RHB1 GTP-binding protein RHB1, Saccharomyces cerevisiae

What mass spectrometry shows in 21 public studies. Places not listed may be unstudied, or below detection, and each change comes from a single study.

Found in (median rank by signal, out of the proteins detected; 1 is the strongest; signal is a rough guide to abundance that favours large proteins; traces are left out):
cultured cells; rank 2100 of 3900 (18 studies, middle half 1700 to 2600)

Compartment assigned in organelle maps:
cytosol (UniProt gives cell membrane); yeast cells

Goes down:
46 °C for 30 min vs 25 °C [soluble fraction of Saccharomyces cerevisiae cultures]: quantified only in 25 °C (n=3)

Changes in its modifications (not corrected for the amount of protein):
S11 phosphorylation (P25378): nitrogen starvation vs exponential growth, wild type [Saccharomyces cerevisiae wild-type cells grown in synthetic dextrose complete medium]: 1.8× higher (n=6)